Rattus norvegicus cpg2

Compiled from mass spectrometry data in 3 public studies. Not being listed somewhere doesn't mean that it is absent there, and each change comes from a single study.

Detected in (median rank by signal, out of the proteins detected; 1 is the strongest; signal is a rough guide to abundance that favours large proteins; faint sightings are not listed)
frontal cortex — rank 1100 of 6700 (1 study)
hippocampus — rank 2200 of 5200 (2 studies, 2000 to 2500)

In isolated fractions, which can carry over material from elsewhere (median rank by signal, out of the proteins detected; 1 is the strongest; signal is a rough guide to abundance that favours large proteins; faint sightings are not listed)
frontal cortex, synaptosomes — rank 910 of 6700 (1 study)